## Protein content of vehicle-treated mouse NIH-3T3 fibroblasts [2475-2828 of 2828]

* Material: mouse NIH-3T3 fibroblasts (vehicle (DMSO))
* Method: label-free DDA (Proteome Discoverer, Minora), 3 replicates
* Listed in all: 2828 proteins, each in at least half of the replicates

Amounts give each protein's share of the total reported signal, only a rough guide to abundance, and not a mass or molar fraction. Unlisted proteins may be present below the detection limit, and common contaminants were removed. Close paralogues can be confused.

rank	gene_name	name	abundance (ppm)
2475	Ctu2	Cytoplasmic tRNA 2-thiolation protein 2	7.5
2476	Ensa	Alpha-endosulfine	7.5
2477	Endod1	Endonuclease domain-containing 1 protein	7.5
2478	Dctn4	Dynactin subunit 4	7.5
2479	Ogt	UDP-N-acetylglucosamine--peptide N-acetylglucosaminyltransferase 110 kDa subunit	7.4
2480	Yy1	Transcriptional repressor protein YY1	7.4
2481	Pak1ip1	p21-activated protein kinase-interacting protein 1	7.4
2482	Vamp2	Vesicle-associated membrane protein 2	7.4
2483	Ndufa8	NADH dehydrogenase [ubiquinone] 1 alpha subcomplex subunit 8	7.4
2484	Mrps28	Small ribosomal subunit protein bS1m	7.4
2485	Nceh1	Neutral cholesterol ester hydrolase 1	7.4
2486	Zmym3	Zinc finger MYM-type protein 3	7.4
2487	Sdf4	45 kDa calcium-binding protein	7.4
2488	Custos	Protein CUSTOS	7.4
2489	Rpa1	Replication protein A 70 kDa DNA-binding subunit	7.4
2490	Eef2k	Eukaryotic elongation factor 2 kinase	7.4
2491	Ppp2r5e	Serine/threonine-protein phosphatase 2A 56 kDa regulatory subunit epsilon isoform	7.4
2492	Actr1b	Beta-centractin	7.4
2493	Micu1	Calcium uptake protein 1, mitochondrial	7.3
2494	Bccip	BRCA2 and CDKN1A-interacting protein	7.3
2495	Uhrf1	E3 ubiquitin-protein ligase UHRF1	7.3
2496	Gatc	Glutamyl-tRNA(Gln) amidotransferase subunit C, mitochondrial	7.3
2497	Ddx50	ATP-dependent RNA helicase DDX50	7.3
2498	Atp6v1d	V-type proton ATPase subunit D	7.3
2499	Sik3	Serine/threonine-protein kinase SIK3	7.3
2500	Ppp4r3b	Serine/threonine-protein phosphatase 4 regulatory subunit 3B	7.3
2501	Casp8	Caspase-8	7.3
2502	Sec16a	Protein transport protein Sec16A	7.3
2503	Emc4	ER membrane protein complex subunit 4	7.3
2504	Osbpl11	Oxysterol-binding protein-related protein 11	7.3
2505	Nck1	SH2/SH3 adapter protein Nck1	7.2
2506	Racgap1	Rac GTPase-activating protein 1	7.2
2507	Dctn6	Dynactin subunit 6	7.2
2508	Acot1	Acyl-coenzyme A thioesterase 1	7.2
2509	Txndc9	Thioredoxin domain-containing protein 9	7.2
2510	Myo1d	Unconventional myosin-Id	7.2
2511	Phldb1	Pleckstrin homology-like domain family B member 1	7.2
2512	Smc5	Structural maintenance of chromosomes protein 5	7.2
2513	Snx18	Sorting nexin-18	7.1
2514	Tln2	Talin-2	7.1
2515	Yif1a	Protein YIF1A	7.1
2516	Chaf1a	Chromatin assembly factor 1 subunit A	7.1
2517	Polr2d	DNA-directed RNA polymerase II subunit RPB4	7.1
2518	Rwdd4	RWD domain-containing protein 4	7.1
2519	Myo5a	Unconventional myosin-Va	7
2520	Dck	Deoxycytidine kinase	7
2521	Fiz1	Flt3-interacting zinc finger protein 1	7
2522	Hsdl2	Hydroxysteroid dehydrogenase-like protein 2	7
2523	Nol6	Nucleolar protein 6	7
2524	Pak4	Serine/threonine-protein kinase PAK 4	7
2525	Mob1a	MOB kinase activator 1A	7
2526	Bpnt1	3'(2'),5'-bisphosphate nucleotidase 1	7
2527	Gsk3a	Glycogen synthase kinase-3 alpha	7
2528	Sardh	Sarcosine dehydrogenase, mitochondrial	7
2529	Rbbp6	E3 ubiquitin-protein ligase RBBP6	7
2530	Rap1a	Ras-related protein Rap-1A	7
2531	Zbtb7a	Zinc finger and BTB domain-containing protein 7A	6.9
2532	Nelfcd	Negative elongation factor D	6.9
2533	Fbn1	Fibrillin-1	6.9
2534	Ubqln4	Ubiquilin-4	6.9
2535	Washc2	WASH complex subunit 2	6.9
2536	Gtf2e2	General transcription factor IIE subunit 2	6.9
2537	Ift22	Intraflagellar transport protein 22 homolog	6.8
2538	Lsg1	Large subunit GTPase 1 homolog	6.8
2539	Specc1l	Cytospin-A	6.8
2540	Champ1	Chromosome alignment-maintaining phosphoprotein 1	6.8
2541	Ppie	Peptidyl-prolyl cis-trans isomerase E	6.8
2542	Apobec3	DNA dC->dU-editing enzyme APOBEC-3	6.7
2543	Pgam5	Serine/threonine-protein phosphatase PGAM5, mitochondrial	6.7
2544	Exosc7	Exosome complex exonuclease RRP42	6.7
2545	Ubl7	Ubiquitin-like protein 7	6.6
2546	Fbxw8	F-box/WD repeat-containing protein 8	6.6
2547	Map3k7	Mitogen-activated protein kinase kinase kinase 7	6.6
2548	Cebpz	CCAAT/enhancer-binding protein zeta	6.6
2549	Taf12	Transcription initiation factor TFIID subunit 12	6.5
2550	Dlgap5	Disks large-associated protein 5	6.5
2551	Arsb	Arylsulfatase B	6.5
2552	Fdxr	NADPH:adrenodoxin oxidoreductase, mitochondrial	6.5
2553	Erf	ETS domain-containing transcription factor ERF	6.5
2554	Sh3pxd2a	SH3 and PX domain-containing protein 2A	6.5
2555	Dbn1	Drebrin	6.5
2556	Polr1a	DNA-directed RNA polymerase I subunit RPA1	6.5
2557	Itpr1	Inositol 1,4,5-trisphosphate-gated calcium channel ITPR1	6.5
2558	Ndufb3	NADH dehydrogenase [ubiquinone] 1 beta subcomplex subunit 3	6.5
2559	Ptges2	Prostaglandin E synthase 2	6.4
2560	Exoc8	Exocyst complex component 8	6.4
2561	Ube2a	Ubiquitin-conjugating enzyme E2 A	6.4
2562	Pnisr	Arginine/serine-rich protein PNISR	6.4
2563	Heatr5a	HEAT repeat-containing protein 5A	6.4
2564	Ccdc88a	Girdin	6.4
2565	Acsl5	Long-chain-fatty-acid--CoA ligase 5	6.3
2566	Ctnna2	Catenin alpha-2	6.3
2567	Gna13	Guanine nucleotide-binding protein subunit alpha-13	6.3
2568	Ehbp1l1	EH domain-binding protein 1-like protein 1	6.3
2569	Mmgt1	ER membrane protein complex subunit 5	6.3
2570	Acot13	Acyl-coenzyme A thioesterase 13	6.3
2571	Smad1	Mothers against decapentaplegic homolog 1	6.3
2572	Esf1	ESF1 homolog	6.3
2573	Yap1	Transcriptional coactivator YAP1	6.2
2574	Keap1	Kelch-like ECH-associated protein 1	6.2
2575	Ccdc6	Coiled-coil domain-containing protein 6	6.2
2576	Pigs	GPI-anchor transamidase component PIGS	6.1
2577	Actbl2	Beta-actin-like protein 2	6.1
2578	Kif23	Kinesin-like protein KIF23	6.1
2579	Ilkap	Integrin-linked kinase-associated serine/threonine phosphatase 2C	6.1
2580	Utp23	rRNA-processing protein UTP23 homolog	6.1
2581	Cbr2	Carbonyl reductase [NADPH] 2	6.1
2582	Txnrd3	Thioredoxin reductase 3	6.1
2583	Thoc1	THO complex subunit 1	6.1
2584	Tm9sf3	Transmembrane 9 superfamily member 3	6.1
2585	Lrrc40	Leucine-rich repeat-containing protein 40	6.1
2586	Kif20a	Kinesin-like protein KIF20A	6
2587	Gatd1	Glutamine amidotransferase-like class 1 domain-containing protein 1	6
2588	Ate1	Arginyl-tRNA--protein transferase 1	6
2589	Niban1	Protein Niban 1	6
2590	Gtf2e1	General transcription factor IIE subunit 1	6
2591	Isy1	Pre-mRNA-splicing factor ISY1 homolog	6
2592	Scaf1	Splicing factor, arginine/serine-rich 19	6
2593	Syn1	Synapsin-1	6
2594	Lims1	LIM and senescent cell antigen-like-containing domain protein 1	6
2595	Znf638	Zinc finger protein 638	5.9
2596	Pmvk	Phosphomevalonate kinase	5.9
2597	Dock8	Dedicator of cytokinesis protein 8	5.9
2598	Grhpr	Glyoxylate reductase/hydroxypyruvate reductase	5.9
2599	Rhob	Rho-related GTP-binding protein RhoB	5.9
2600	Hpcal1	Hippocalcin-like protein 1	5.9
2601	Pfn2	Profilin-2	5.9
2602	Mapk14	Mitogen-activated protein kinase 14	5.9
2603	Mrpl55	Large ribosomal subunit protein mL55	5.9
2604	Micall1	MICAL-like protein 1	5.9
2605	Pkn2	Serine/threonine-protein kinase N2	5.8
2606	Poldip2	Polymerase delta-interacting protein 2	5.8
2607	Gfm2	Ribosome-releasing factor 2, mitochondrial	5.8
2608	Macroh2a2	Core histone macro-H2A.2	5.8
2609	Acbd6	Acyl-CoA-binding domain-containing protein 6	5.8
2610	Ndufb9	NADH dehydrogenase [ubiquinone] 1 beta subcomplex subunit 9	5.8
2611	Noc2l	Nucleolar complex protein 2 homolog	5.7
2612	Mrps11	Small ribosomal subunit protein uS11m	5.7
2613	Uchl5	Ubiquitin carboxyl-terminal hydrolase isozyme L5	5.7
2614	Elp2	Elongator complex protein 2	5.7
2615	Rrp7a	Ribosomal RNA-processing protein 7 homolog A	5.7
2616	Them6	Protein THEM6	5.7
2617	Carmil1	F-actin-uncapping protein LRRC16A	5.6
2618	Spp1	Osteopontin	5.6
2619	Nol7	U3 small nucleolar RNA-associated protein NOL7	5.6
2620	Mrpl13	Large ribosomal subunit protein uL13m	5.6
2621	Fam241a	Uncharacterized protein FAM241A	5.5
2622	Aldh3a1	Aldehyde dehydrogenase, dimeric NADP-preferring	5.5
2623	Rrp9	U3 small nucleolar RNA-interacting protein 2	5.5
2624	Mnat1	CDK-activating kinase assembly factor MAT1	5.5
2625	Parp4	Protein mono-ADP-ribosyltransferase PARP4	5.5
2626	Tomm6	Mitochondrial import receptor subunit TOM6 homolog	5.5
2627	Hexb	Beta-hexosaminidase subunit beta	5.5
2628	Hdhd2	Haloacid dehalogenase-like hydrolase domain-containing protein 2	5.5
2629	Asah1	Acid ceramidase	5.5
2630	Hsd17b8	(3R)-3-hydroxyacyl-CoA dehydrogenase	5.5
2631	Nit2	Omega-amidase NIT2	5.4
2632	Eif2d	Eukaryotic translation initiation factor 2D	5.4
2633	Smn1	Survival motor neuron protein	5.4
2634	Cmc2	COX assembly mitochondrial protein 2 homolog	5.4
2635	Hk2	Hexokinase-2	5.3
2636	Xpnpep3	Xaa-Pro aminopeptidase 3	5.3
2637	Tbc1d5	TBC1 domain family member 5	5.3
2638	Lemd3	Inner nuclear membrane protein Man1	5.3
2639	Polr2f	DNA-directed RNA polymerases I, II, and III subunit RPABC2	5.3
2640	Cbx8	Chromobox protein homolog 8	5.3
2641	Pir	Pirin	5.3
2642	Cpped1	Serine/threonine-protein phosphatase CPPED1	5.2
2643	Thbs3	Thrombospondin-3	5.2
2644	Dda1	DET1- and DDB1-associated protein 1	5.2
2645	Ccnt1	Cyclin-T1	5.2
2646	Mrpl52	Large ribosomal subunit protein mL52	5.2
2647	Reps1	RalBP1-associated Eps domain-containing protein 1	5.2
2648	Preb	Guanine nucleotide-exchange factor SEC12	5.2
2649	Hsd17b11	Estradiol 17-beta-dehydrogenase 11	5.2
2650	Gna11	Guanine nucleotide-binding protein subunit alpha-11	5.1
2651	Jmjd6	Bifunctional arginine demethylase and lysyl-hydroxylase JMJD6	5.1
2652	Znf598	E3 ubiquitin-protein ligase ZNF598	5.1
2653	Amdhd2	N-acetylglucosamine-6-phosphate deacetylase	5.1
2654	Utp4	U3 small nucleolar RNA-associated protein 4 homolog	5.1
2655	Slc7a6os	Probable RNA polymerase II nuclear localization protein SLC7A6OS	5.1
2656	Arhgef7	Rho guanine nucleotide exchange factor 7	5.1
2657	Xrn1	5'-3' exoribonuclease 1	5.1
2658	Ntmt1	N-terminal Xaa-Pro-Lys N-methyltransferase 1	5.1
2659	Maged1	Melanoma-associated antigen D1	5.1
2660	Clasp2	CLIP-associating protein 2	5.1
2661	Gpsm2	G-protein-signaling modulator 2	5.1
2662	Lrrc57	Leucine-rich repeat-containing protein 57	5
2663	Ndufs8	NADH dehydrogenase [ubiquinone] iron-sulfur protein 8, mitochondrial	5
2664	Edc3	Enhancer of mRNA-decapping protein 3	5
2665	Kif3b	Kinesin-like protein KIF3B	5
2666	Cux1	Homeobox protein cut-like 1	5
2667	Slfn9	Schlafen family member 9	5
2668	AI597479	Ashwin	4.9
2669	Rabep1	Rab GTPase-binding effector protein 1	4.9
2670	Usp8	Ubiquitin carboxyl-terminal hydrolase 8	4.9
2671	Fads3	Fatty acid desaturase 3	4.9
2672	Shoc2	Leucine-rich repeat protein SHOC-2	4.9
2673	Adam15	Disintegrin and metalloproteinase domain-containing protein 15	4.9
2674	Tsn	Translin	4.9
2675	Nubp1	Cytosolic Fe-S cluster assembly factor NUBP1	4.9
2676	1110038F14Rik	UPF0488 protein C8orf33 homolog	4.9
2677	Stxbp3	Syntaxin-binding protein 3	4.9
2678	Rab11fip5	Rab11 family-interacting protein 5	4.8
2679	Pwp2	Periodic tryptophan protein 2 homolog	4.8
2680	Agap1	Arf-GAP with GTPase, ANK repeat and PH domain-containing protein 1	4.8
2681	Itprid2	Protein ITPRID2	4.8
2682	Prrc2b	Protein PRRC2B	4.8
2683	Adpgk	ADP-dependent glucokinase	4.8
2684	Ptpn2	Tyrosine-protein phosphatase non-receptor type 2	4.8
2685	Znf330	Zinc finger protein 330	4.8
2686	Napg	Gamma-soluble NSF attachment protein	4.8
2687	Qtrt1	Queuine tRNA-ribosyltransferase catalytic subunit 1	4.8
2688	Suz12	Polycomb protein Suz12	4.8
2689	Mcm3ap	Germinal-center associated nuclear protein	4.7
2690	Vcpip1	Deubiquitinating protein VCPIP1	4.7
2691	Sympk	Symplekin	4.6
2692	Nup188	Nucleoporin NUP188	4.6
2693	Inpp1	Inositol polyphosphate 1-phosphatase	4.6
2694	Ubr7	Putative E3 ubiquitin-protein ligase UBR7	4.6
2695	Tenm4	Teneurin-4	4.6
2696	Bnip1	Vesicle transport protein SEC20	4.6
2697	4931406C07Rik	Ester hydrolase C11orf54 homolog	4.6
2698	Usp16	Ubiquitin carboxyl-terminal hydrolase 16	4.6
2699	Dhrs4	Dehydrogenase/reductase SDR family member 4	4.6
2700	Grb14	Growth factor receptor-bound protein 14	4.6
2701	Nt5c2	Cytosolic purine 5'-nucleotidase	4.5
2702	Rbm27	RNA-binding protein 27	4.5
2703	Washc1	WASH complex subunit 1	4.5
2704	Ube2d3	Ubiquitin-conjugating enzyme E2 D3	4.5
2705	Tut1	Speckle targeted PIP5K1A-regulated poly(A) polymerase	4.5
2706	Skt	Sickle tail protein	4.5
2707	Nek9	Serine/threonine-protein kinase Nek9	4.5
2708	Mrpl1	Large ribosomal subunit protein uL1m	4.5
2709	Dcaf7	DDB1- and CUL4-associated factor 7	4.5
2710	Iqsec1	IQ motif and SEC7 domain-containing protein 1	4.5
2711	Tomm34	Mitochondrial import receptor subunit TOM34	4.4
2712	Ttc9c	Tetratricopeptide repeat protein 9C	4.4
2713	A430005L14Rik	UPF0688 protein C1orf174 homolog	4.4
2714	Sp1	Transcription factor Sp1	4.4
2715	Mrpl3	Large ribosomal subunit protein uL3m	4.4
2716	Rhot1	Mitochondrial Rho GTPase 1	4.4
2717	Uri1	Unconventional prefoldin RPB5 interactor	4.4
2718	Rasa3	Ras GTPase-activating protein 3	4.4
2719	Wiz	Protein Wiz	4.4
2720	Filip1l	Filamin A-interacting protein 1-like	4.4
2721	Nup43	Nucleoporin Nup43	4.4
2722	Cul5	Cullin-5	4.3
2723	Rptor	Regulatory-associated protein of mTOR	4.3
2724	Arf5	ADP-ribosylation factor 5	4.3
2725	Clpb	Mitochondrial disaggregase	4.3
2726	Ppip5k2	Inositol hexakisphosphate and diphosphoinositol-pentakisphosphate kinase 2	4.3
2727	Nt5dc1	5'-nucleotidase domain-containing protein 1	4.3
2728	Map4k4	Mitogen-activated protein kinase kinase kinase kinase 4	4.3
2729	Dcxr	L-xylulose reductase	4.3
2730	Sh3bp5l	SH3 domain-binding protein 5-like	4.3
2731	Nsd2	Histone-lysine N-methyltransferase NSD2	4.2
2732	Mrps31	Small ribosomal subunit protein mS31	4.2
2733	Rnf40	E3 ubiquitin-protein ligase BRE1B	4.2
2734	Grcc10	Protein C10	4.2
2735	Rabggta	Geranylgeranyl transferase type-2 subunit alpha	4.2
2736	Mplkip	M-phase-specific PLK1-interacting protein	4.2
2737	Frs2	Fibroblast growth factor receptor substrate 2	4.2
2738	Acadsb	Short/branched chain specific acyl-CoA dehydrogenase, mitochondrial	4.2
2739	Tbc1d9b	TBC1 domain family member 9B	4.1
2740	Mrpl4	Large ribosomal subunit protein uL4m	4.1
2741	Ctc1	CST complex subunit CTC1	4.1
2742	Pikfyve	1-phosphatidylinositol 3-phosphate 5-kinase	4.1
2743	Inppl1	Phosphatidylinositol 3,4,5-trisphosphate 5-phosphatase 2	4.1
2744	Drap1	Dr1-associated corepressor	4.1
2745	Bckdha	2-oxoisovalerate dehydrogenase subunit alpha, mitochondrial	4
2746	Ephb4	Ephrin type-B receptor 4	4
2747	Irak4	Interleukin-1 receptor-associated kinase 4	3.9
2748	Ddx54	ATP-dependent RNA helicase DDX54	3.9
2749	Stag2	Cohesin subunit SA-2	3.8
2750	Ube2j1	Ubiquitin-conjugating enzyme E2 J1	3.8
2751	Slx9	Ribosome biogenesis protein SLX9 homolog	3.7
2752	Lum	Lumican	3.7
2753	Smarcad1	SWI/SNF-related matrix-associated actin-dependent regulator of chromatin subfamily A containing DEAD/H box 1	3.7
2754	Ncdn	Neurochondrin	3.7
2755	Rlim	E3 ubiquitin-protein ligase RLIM	3.6
2756	Eif1a	Eukaryotic translation initiation factor 1A	3.6
2757	Rusf1	RUS family member 1	3.6
2758	Stim2	Stromal interaction molecule 2	3.6
2759	Mrgbp	MRG/MORF4L-binding protein	3.5
2760	Tmem245	Transmembrane protein 245	3.4
2761	Pih1d1	PIH1 domain-containing protein 1	3.4
2762	Stat6	Signal transducer and transcription activator 6	3.4
2763	Tbl3	Transducin beta-like protein 3	3.4
2764	Dhx29	ATP-dependent RNA helicase DHX29	3.4
2765	Snx4	Sorting nexin-4	3.4
2766	Afg2a	ATPase family gene 2 protein homolog A	3.4
2767	Cyp20a1	Cytochrome P450 20A1	3.4
2768	Spin1	Spindlin-1	3.3
2769	Ppp1r13l	RelA-associated inhibitor	3.3
2770	Ppwd1	Peptidylprolyl isomerase domain and WD repeat-containing protein 1	3.3
2771	Slpi	Antileukoproteinase	3.2
2772	Sf3b4	Splicing factor 3B subunit 4	3.2
2773	Rtf2	Replication termination factor 2	3.1
2774	Mrps7	Small ribosomal subunit protein uS7m	3.1
2775	Tapbp	Tapasin	3.1
2776	Fsaf1	40S small subunit processome assembly factor 1	3
2777	Pmm1	Phosphomannomutase 1	3
2778	Eri1	3'-5' exoribonuclease 1	2.9
2779	Arhgap10	Rho GTPase-activating protein 10	2.8
2780	Arhgap23	Rho GTPase-activating protein 23	2.8
2781	Dglucy	D-glutamate cyclase, mitochondrial	2.8
2782	Dcun1d1	DCN1-like protein 1	2.8
2783	Ranbp10	Ran-binding protein 10	2.8
2784	Znf668	Zinc finger protein 668	2.7
2785	Slc27a4	Long-chain fatty acid transport protein 4	2.7
2786	Col5a2	Collagen alpha-2(V) chain	2.7
2787	Ncam1	Neural cell adhesion molecule 1	2.6
2788	Rrp1b	Ribosomal RNA processing protein 1 homolog B	2.6
2789	Myo9b	Unconventional myosin-IXb	2.6
2790	Emc6	ER membrane protein complex subunit 6	2.5
2791	Exoc7	Exocyst complex component 7	2.5
2792	Ttc33	Tetratricopeptide repeat protein 33	2.4
2793	Heatr6	HEAT repeat-containing protein 6	2.3
2794	Arhgap22	Rho GTPase-activating protein 22	2.3
2795	Ythdc1	YTH domain-containing protein 1	2.3
2796	Tma16	Translation machinery-associated protein 16	2.2
2797	Slc4a2	Anion exchange protein 2	2.2
2798	Ttc4	Tetratricopeptide repeat protein 4	2.1
2799	Mfsd1	Lysosomal dipeptide transporter MFSD1	2
2800	H3c1	Histone H3.1	2
2801	Map2k7	Dual specificity mitogen-activated protein kinase kinase 7	1.9
2802	Ublcp1	Ubiquitin-like domain-containing CTD phosphatase 1	1.9
2803	Zfand3	AN1-type zinc finger protein 3	1.9
2804	Hagh	Hydroxyacylglutathione hydrolase, mitochondrial	1.6
2805	Nucks1	Nuclear ubiquitous casein and cyclin-dependent kinase substrate 1	1.6
2806	Tlk2	Serine/threonine-protein kinase tousled-like 2	1.5
2807	Myo6	Unconventional myosin-VI	1.5
2808	Ttc1	Tetratricopeptide repeat protein 1	1.5
2809	Wdr83os	PAT complex subunit Asterix	1.5
2810	Osbp	Oxysterol-binding protein 1	1.4
2811	Naa30	N-alpha-acetyltransferase 30	1.4
2812	Rnf5	E3 ubiquitin-protein ligase RNF5	1.4
2813	Rnf185	E3 ubiquitin-protein ligase RNF185	1.2
2814	Mast4	Microtubule-associated serine/threonine-protein kinase 4	1.1
2815	Safb2	Scaffold attachment factor B2	0.99
2816	Tia1	Cytotoxic granule associated RNA binding protein TIA1	0.95
2817	Ncoa3	Nuclear receptor coactivator 3	0.92
2818	Lemd2	LEM domain-containing protein 2	0.86
2819	Nhsl1	NHS-like protein 1	0.81
2820	Atxn1l	Ataxin-1-like	0.8
2821	Cds2	Phosphatidate cytidylyltransferase 2	0.74
2822	Atp5if1	ATPase inhibitor, mitochondrial	0.74
2823	Sin3a	Paired amphipathic helix protein Sin3a	0.72
2824	Akap13	A-kinase anchor protein 13	0.63
2825	Aff4	AF4/FMR2 family member 4	0.59
2826	BC005624	Splicing factor C9orf78 homolog	0.39
2827	Egfr	Epidermal growth factor receptor	0.26
2828	Rtkn	Rhotekin	0.15